## FPR3 (FK506-binding protein 3) in Candida albicans

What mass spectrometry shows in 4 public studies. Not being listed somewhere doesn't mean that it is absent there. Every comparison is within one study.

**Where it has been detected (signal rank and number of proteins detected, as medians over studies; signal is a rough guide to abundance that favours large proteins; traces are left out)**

- cultured cells — no. 510 of 3600 (3 studies, 320 to 730)
- bone marrow-derived macrophages (Mus musculus with Candida albicans) — no. 2600 of 9300 (1 study)

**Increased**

- Candida albicans SC5314 cells | Spider medium vs YNB minimal medium | 1.7-fold (n=4)